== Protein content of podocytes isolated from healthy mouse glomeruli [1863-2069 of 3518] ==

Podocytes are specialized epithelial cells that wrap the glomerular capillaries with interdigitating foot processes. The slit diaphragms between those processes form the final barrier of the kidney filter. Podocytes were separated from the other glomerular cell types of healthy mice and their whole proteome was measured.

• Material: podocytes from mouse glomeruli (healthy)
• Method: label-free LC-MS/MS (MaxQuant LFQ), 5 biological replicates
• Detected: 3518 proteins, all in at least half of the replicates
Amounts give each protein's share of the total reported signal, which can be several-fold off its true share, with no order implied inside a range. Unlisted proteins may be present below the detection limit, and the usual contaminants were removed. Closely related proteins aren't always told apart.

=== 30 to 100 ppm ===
• Acad10, Acyl-CoA dehydrogenase family member 10 [Q8K370]
• Acox1, Peroxisomal acyl-coenzyme A oxidase 1 [Q9R0H0]
• Afap1, Actin filament-associated protein 1 [Q80YS6]
• Agfg1, Arf-GAP domain and FG repeat-containing protein 1 [Q8K2K6]
• Agps, Alkyldihydroxyacetonephosphate synthase, peroxisomal [Q8C0I1]
• Alg2, Alpha-1,3/1,6-mannosyltransferase ALG2 [Q9DBE8]
• Alg5, Dolichyl-phosphate beta-glucosyltransferase [Q9DB25]
• Apip, Methylthioribulose-1-phosphate dehydratase [Q9WVQ5]
• Aqr, RNA helicase aquarius [Q8CFQ3]
• Arhgap35, Rho GTPase-activating protein 35 [Q91YM2]
• Arl3, ADP-ribosylation factor-like protein 3 [Q9WUL7]
• Arpin, Arpin [Q9D0A3]
• Asap2, Arf-GAP with SH3 domain, ANK repeat and PH domain-containing protein 2 [Q7SIG6]
• Atp2a1, Sarcoplasmic/endoplasmic reticulum calcium ATPase 1 [Q8R429]
• Auh, Methylglutaconyl-CoA hydratase, mitochondrial [Q9JLZ3]
• B3gat3, Galactosylgalactosylxylosylprotein 3-beta-glucuronosyltransferase 3 [P58158]
• Bcap29, B-cell receptor-associated protein 29 [Q61334]
• Brcc3, Lys-63-specific deubiquitinase BRCC36 [P46737]
• Brox, BRO1 domain-containing protein BROX [Q8K2Q7]
• Bzw2, eIF5-mimic protein 1 [Q91VK1]
• Cacybp, Calcyclin-binding protein [Q9CXW3]
• Ccdc90b, Coiled-coil domain-containing protein 90B, mitochondrial [Q8C3X2]
• Cdc23, Cell division cycle protein 23 homolog [Q8BGZ4]
• Cdk5rap3, CDK5 regulatory subunit-associated protein 3 [Q99LM2]
• Chdh, Choline dehydrogenase, mitochondrial [Q8BJ64]
• Cirbp, Cold-inducible RNA-binding protein [P60824]
• Clec16a, Protein CLEC16A [Q80U30]
• Cmas, N-acylneuraminate cytidylyltransferase [Q99KK2]
• Cpsf1, Cleavage and polyadenylation specificity factor subunit 1 [Q9EPU4]
• Crkl, Crk-like protein [P47941]
• Csnk1g3, Casein kinase I isoform gamma-3 [Q8C4X2]
• Csnk2a2, Casein kinase II subunit alpha' [O54833]
• Cux1, Homeobox protein cut-like 1 [P53564]
• Dbn1, Drebrin [A0A0R4J1E3]
• Dcaf8, DDB1- and CUL4-associated factor 8 [Q8N7N5]
• Ddx18, ATP-dependent RNA helicase DDX18 [Q8K363]
• Dhdh, Trans-1,2-dihydrobenzene-1,2-diol dehydrogenase [Q9DBB8]
• Dhrs7b, Dehydrogenase/reductase SDR family member 7B [Q99J47]
• Dhx29, ATP-dependent RNA helicase DHX29 [Q6PGC1]
• Dnaja3, DnaJ homolog subfamily A member 3, mitochondrial [Q99M87]
• Dock8, Dedicator of cytokinesis protein 8 [Q8C147]
• Ebna1bp2, Probable rRNA-processing protein EBP2 [Q9D903]
• Eefsec, Selenocysteine-specific elongation factor [Q9JHW4]
• Ehhadh, Peroxisomal bifunctional enzyme [Q9DBM2]
• Eif3k, Eukaryotic translation initiation factor 3 subunit K [Q9DBZ5]
• Emc7, Endoplasmic reticulum membrane protein complex subunit 7 [Q9EP72]
• Eml4, Echinoderm microtubule-associated protein-like 4 [Q3UMY5]
• Enah, Protein enabled homolog [Q03173]
• Exoc3, Exocyst complex component 3 [Q6KAR6]
• Fabp4, Fatty acid-binding protein, adipocyte [P04117]
• Fam162a, Protein FAM162A [Q9D6U8]
• Fbxl20, F-box/LRR-repeat protein 20 [Q9CZV8]
• Fbxo6, F-box only protein 6 [Q9QZN4]
• Fcho2, F-BAR domain only protein 2 [Q3UQN2]
• Fndc3a, Fibronectin type-III domain-containing protein 3A [Q8BX90]
• Fyn, Tyrosine-protein kinase Fyn [P39688]
• Galk2, N-acetylgalactosamine kinase [Q68FH4]
• Galnt1, Polypeptide N-acetylgalactosaminyltransferase 1 [O08912]
• Gcdh, Glutaryl-CoA dehydrogenase, mitochondrial [Q60759]
• Gnpda1, Glucosamine-6-phosphate deaminase 1 [O88958]
• Gphn, Gephyrin [Q8BUV3]
• Gpx1, Glutathione peroxidase 1 [P11352]
• Gstk1, Glutathione S-transferase kappa 1 [Q9DCM2]
• Hectd1, E3 ubiquitin-protein ligase HECTD1 [Q69ZR2]
• Larp7, La-related protein 7 [Q05CL8]
• Llgl1, Lethal(2) giant larvae protein homolog 1 [Q80Y17]
• Lpcat3, Lysophospholipid acyltransferase 5 [Q91V01]
• Luzp1, Leucine zipper protein 1 [Q8R4U7]
• Mapk14, Mitogen-activated protein kinase 14 [P47811]
• Mob4, MOB-like protein phocein [Q6PEB6]
• Mocs1, Molybdenum cofactor biosynthesis protein 1 [Q5RKZ7]
• Mrpl37, Large ribosomal subunit protein mL37 [Q921S7]
• Msrb3, Methionine-R-sulfoxide reductase B3, mitochondrial [Q8BU85]
• Myg1, MYG1 exonuclease [Q9JK81]
• Naa50, N-alpha-acetyltransferase 50 [Q6PGB6]
• Naxe, NAD(P)H-hydrate epimerase [Q8K4Z3]
• Ncam1, Neural cell adhesion molecule 1 [P13595]
• Ndufa4, Cytochrome c oxidase subunit NDUFA4 [Q62425]
• Ndufa6, NADH dehydrogenase [ubiquinone] 1 alpha subcomplex subunit 6 [Q9CQZ5]
• Nek9, Serine/threonine-protein kinase Nek9 [Q8K1R7]
• Nfic, Nuclear factor 1 C-type [P70255]
• Nipbl, Nipped-B-like protein [Q6KCD5]
• Nod1, Nucleotide-binding oligomerization domain-containing protein 1 [Q8BHB0]
• Nop2, 28S rRNA (cytosine-C(5))-methyltransferase [Q922K7]
• Nup107, Nuclear pore complex protein Nup107 [Q8BH74]
• Otud7b, OTU domain-containing protein 7B [B2RUR8]
• Papss1, Bifunctional 3'-phosphoadenosine 5'-phosphosulfate synthase 1 [Q60967]
• Pecr, Peroxisomal trans-2-enoyl-CoA reductase [Q99MZ7]
• Plcl1, Inactive phospholipase C-like protein 1 [Q3USB7]
• Pmpca, Mitochondrial-processing peptidase subunit alpha [Q9DC61]
• Ppme1, Protein phosphatase methylesterase 1 [Q8BVQ5]
• Ppp1cc, Serine/threonine-protein phosphatase PP1-gamma catalytic subunit [P63087]
• Ppp2r5e, Serine/threonine-protein phosphatase 2A 56 kDa regulatory subunit epsilon isoform [Q61151]
• Ppp6c, Serine/threonine-protein phosphatase 6 catalytic subunit [Q9CQR6]
• Prpf4, U4/U6 small nuclear ribonucleoprotein Prp4 [Q9DAW6]
• Ptgis, Prostacyclin synthase [O35074]
• Ptprd, Receptor-type tyrosine-protein phosphatase delta [Q64487]
• Ptprj, Receptor-type tyrosine-protein phosphatase eta [Q64455]
• Rab8b, Ras-related protein Rab-8B [P61028]
• Rabgap1, Rab GTPase-activating protein 1 [A2AWA9]
• Rad50, DNA repair protein RAD50 [P70388]
• Rdh11, Retinol dehydrogenase 11 [Q9QYF1]
• Rela, Transcription factor p65 [Q04207]
• Rhob, Rho-related GTP-binding protein RhoB [P62746]
• Rigi, Antiviral innate immune response receptor RIG-I [Q6Q899]
• Rps21, Small ribosomal subunit protein eS21 [Q9CQR2]
• Rps28, Small ribosomal subunit protein eS28 [P62858]
• S100a11, Protein S100-A11 [P50543]
• Sap18, Histone deacetylase complex subunit SAP18 [O55128]
• Sar1b, Small COPII coat GTPase SAR1B [Q9CQC9]
• Senp7, Sentrin-specific protease 7 [Q8BUH8]
• Sf1, Splicing factor 1 [Q64213]
• Slc25a35, Solute carrier family 25 member 35 [Q5SWT3]
• Slc33a1, Acetyl-coenzyme A transporter 1 [Q99J27]
• Snrpf, Small nuclear ribonucleoprotein F [P62307]
• Snrpg, Small nuclear ribonucleoprotein G [P62309]
• Snta1, Alpha-1-syntrophin [Q61234]
• Snx18, Sorting nexin-18 [Q91ZR2]
• Sorbs1, Sorbin and SH3 domain-containing protein 1 [Q62417]
• Sptlc1, Serine palmitoyltransferase 1 [O35704]
• Srsf9, Serine/arginine-rich splicing factor 9 [Q9D0B0]
• Ssbp1, Single-stranded DNA-binding protein, mitochondrial [Q9CYR0]
• Ston1, Stonin-1 [Q8CDJ8]
• Strn, Striatin [O55106]
• Supt6h, Transcription elongation factor SPT6 [Q62383]
• Sympk, Symplekin [Q80X82]
• Synj1, Synaptojanin-1 [Q8CHC4]
• Tbcd, Tubulin-specific chaperone D [Q8BYA0]
• Tfg, TFG protein [Q9Z1A1]
• Thsd7a, Thrombospondin type-1 domain-containing protein 7A [Q69ZU6]
• Tmem109, Voltage-gated monoatomic cation channel TMEM109 [Q3UBX0]
• Tmem65, Transmembrane protein 65 [Q4VAE3]
• Tor1b, Torsin-1B [Q9ER41]
• Trim56, E3 ubiquitin-protein ligase TRIM56 [A0A0R4J0Q6]
• Trip12, E3 ubiquitin-protein ligase TRIP12 [G5E870]
• Tspan8, Tetraspanin-8 [Q8R3G9]
• Ttll12, Tubulin--tyrosine ligase-like protein 12 [Q3UDE2]
• Ube2i, SUMO-conjugating enzyme UBC9 [P63280]
• Uqcr10, Cytochrome b-c1 complex subunit 9 [Q8R1I1]
• Urod, Uroporphyrinogen decarboxylase [P70697]
• Usp24, Ubiquitin carboxyl-terminal hydrolase 24 [B1AY13]
• Vac14, Protein VAC14 homolog [Q80WQ2]
• Vps35l, VPS35 endosomal protein-sorting factor-like [Q8BWQ6]
• Vps36, Vacuolar protein-sorting-associated protein 36 [Q91XD6]
• Vrk1, Serine/threonine-protein kinase VRK1 [Q80X41]
• Wdr5, WD repeat-containing protein 5 [P61965]
• Ybx3, Y-box-binding protein 3 [Q9JKB3]
• Yy1, Transcriptional repressor protein YY1 [Q00899]

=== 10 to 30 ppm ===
• Abhd12, Lysophosphatidylserine lipase ABHD12 [Q99LR1]
• Acsl5, Long-chain-fatty-acid--CoA ligase 5 [Q8JZR0]
• Aldh16a1, Aldehyde dehydrogenase family 16 member A1 [Q571I9]
• Angptl2, Angiopoietin-related protein 2 [Q9R045]
• Bud31, Protein BUD31 homolog [Q6PGH1]
• Ccdc134, Coiled-coil domain-containing protein 134 [Q8C7V8]
• Cherp, Calcium homeostasis endoplasmic reticulum protein [Q8CGZ0]
• Cisd2, CDGSH iron-sulfur domain-containing protein 2 [Q9CQB5]
• Coro1a, Coronin-1A [O89053]
• Dis3, Exosome complex exonuclease RRP44 [Q9CSH3]
• Dynlt1, Dynein light chain Tctex-type 1 [P51807]
• Efl1, Elongation factor-like GTPase 1 [Q8C0D5]
• Elp1, Elongator complex protein 1 [Q7TT37]
• Ethe1, Persulfide dioxygenase ETHE1, mitochondrial [Q9DCM0]
• Exoc1, Exocyst complex component 1 [Q8R3S6]
• Gar1, H/ACA ribonucleoprotein complex subunit 1 [Q9CY66]
• Gns, N-acetylglucosamine-6-sulfatase [Q8BFR4]
• Gripap1, GRIP1-associated protein 1 [Q8VD04]
• Htra2, Serine protease HTRA2, mitochondrial [Q9JIY5]
• Ikbkb, Inhibitor of nuclear factor kappa-B kinase subunit beta [O88351]
• Keg1, Glycine N-acyltransferase-like protein Keg1 [Q9DCY0]
• Khdrbs3, KH domain-containing, RNA-binding, signal transduction-associated protein 3 [Q9R226]
• Kpna4, Importin subunit alpha-3 [O35343]
• Lxn, Latexin [P70202]
• Lyar, Cell growth-regulating nucleolar protein [Q08288]
• Nars2, Asparaginyl-tRNA synthetase [Q8BGV0]
• Nbeal1, Neurobeachin like 1 [E9PYP2]
• Nipsnap3b, Protein NipSnap homolog 3B [Q9CQE1]
• Nt5c2, Cytosolic purine 5'-nucleotidase [Q3V1L4]
• Nup85, Nuclear pore complex protein Nup85 [Q8R480]
• Pdcd4, Programmed cell death protein 4 [Q61823]
• Phf2, Lysine-specific demethylase PHF2 [Q9WTU0]
• Pip4k2a, Phosphatidylinositol 5-phosphate 4-kinase type-2 alpha [O70172]
• Plce1, 1-phosphatidylinositol 4,5-bisphosphate phosphodiesterase epsilon-1 [Q8K4S1]
• Pnpla6, Patatin-like phospholipase domain-containing protein 6 [Q3TRM4]
• Pon3, Serum paraoxonase/lactonase 3 [Q62087]
• Ppm1a, Protein phosphatase 1A [P49443]
• Prpf38a, Pre-mRNA-splicing factor 38A [Q4FK66]
• Prpsap1, Phosphoribosyl pyrophosphate synthase-associated protein 1 [Q9D0M1]
• Psme3, Proteasome activator complex subunit 3 [P61290]
• Ptpn13, Tyrosine-protein phosphatase non-receptor type 13 [G5E8B1]
• Ptpra, Receptor-type tyrosine-protein phosphatase alpha [P18052]
• Rassf8, Ras association domain-containing protein 8 [Q8CJ96]
• Rbm3, RNA-binding protein 3 [O89086]
• Rdh14, Retinol dehydrogenase 14 [Q9ERI6]
• Sdf4, 45 kDa calcium-binding protein [Q61112]
• Shroom3, Protein Shroom3 [Q9QXN0]
• Slc27a4, Long-chain fatty acid transport protein 4 [Q91VE0]
• Slc9a1, Sodium/hydrogen exchanger 1 [Q61165]
• Smarcd2, SWI/SNF-related matrix-associated actin-dependent regulator of chromatin subfamily D member 2 [Q99JR8]
• Stag2, Cohesin subunit SA-2 [O35638]
• Sts, Steryl-sulfatase [P50427]
• Thoc1, THO complex subunit 1 [Q8R3N6]
• Tmem205, Transmembrane protein 205 [Q91XE8]
• Txlna, Alpha-taxilin [Q6PAM1]
• Txndc17, Thioredoxin domain-containing protein 17 [Q9CQM5]
• Uba6, Ubiquitin-like modifier-activating enzyme 6 [Q8C7R4]
• Unc45a, Protein unc-45 homolog A [Q99KD5]
• Vamp2, Vesicle-associated membrane protein 2 [P63044]